Cricetulus griseus I79_017410, Prosaposin

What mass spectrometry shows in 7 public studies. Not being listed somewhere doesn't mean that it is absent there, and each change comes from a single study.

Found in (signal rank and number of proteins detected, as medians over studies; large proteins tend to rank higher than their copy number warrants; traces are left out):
  CHO cells; #140 of 1100 (1 study)
  CHO-K1GS cells; #1100 of 4700 (1 study)
  CHO-K1 cells; #1000 of 3700 (4 studies, 490 to 3100)

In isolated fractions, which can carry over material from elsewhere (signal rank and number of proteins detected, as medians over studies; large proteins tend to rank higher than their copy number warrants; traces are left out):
  CHO-K1 cells, extracellular vesicles; #25 of 280 (1 study)
  CHO-K1 cells, culture medium; #17 of 100 (1 study)
  CHO cells, culture medium; #140 of 1400 (1 study)
  CHO cells, subcellular fractions pooled; #370 of 4600 (1 study)

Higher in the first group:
  concentrated feed (hyperosmolality) vs control medium addition, day 8 — CHO DP-12 cells in fed-batch suspension culture, day 8 — 1.6× (n=4)
  late death phase vs logarithmic phase — CHO-K1 suspension cells from bioreactor cultures — 8.6× (n=2)

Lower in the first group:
  stationary phase (168 h) vs exponential growth phase (96 h) — non-antibody-producing CHO-K1GS cells grown in shake-flask culture — 1.9× (n=4)

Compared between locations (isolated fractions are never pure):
  small extracellular vesicles vs microvesicles, logarithmic phase — Cricetulus griseus CHO-K1 cells — quantified only in EV log phase (n=2)
  small extracellular vesicles vs microvesicles, late death phase — Cricetulus griseus CHO-K1 cells — quantified only in EV late death (n=2)